Nucleoside diphosphate kinase (NME1) in Equus caballus [A0A9L0RRS1]

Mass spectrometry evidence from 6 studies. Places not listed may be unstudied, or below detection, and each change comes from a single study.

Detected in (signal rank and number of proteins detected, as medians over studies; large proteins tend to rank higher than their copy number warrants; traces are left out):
* superficial digital flexor tendon — #210 of 4600 (1 study)
* common digital extensor tendon — #200 of 3800 (1 study)
* deep digital flexor tendon — #230 of 3900 (1 study)
* articular cartilage — #300 of 3000 (1 study)
* yolk sac fluid — #200 of 660 (1 study)
* left ventricle — #560 of 2700 (1 study)
* right atrium — #640 of 3000 (1 study)
* left atrium — #690 of 3100 (1 study)
* endometrium — #600 of 2000 (1 study)
* myofibroblasts — #790 of 3200 (1 study)